== RAB, member RAS oncogene family like 6 (RABL6) in Chlorocebus sabaeus ==

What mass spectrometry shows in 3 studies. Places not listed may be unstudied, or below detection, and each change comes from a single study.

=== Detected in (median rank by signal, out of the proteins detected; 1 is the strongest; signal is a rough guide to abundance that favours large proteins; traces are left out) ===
COS-7 cells  #1300 of 7900 (1 study)
Vero E6 cells (Chlorocebus sabaeus with Severe acute respiratory syndrome coronavirus 2)  #2100 of 4300 (2 studies, 2000 to 2100)
Vero E6 cells  #2400 of 4000 (1 study)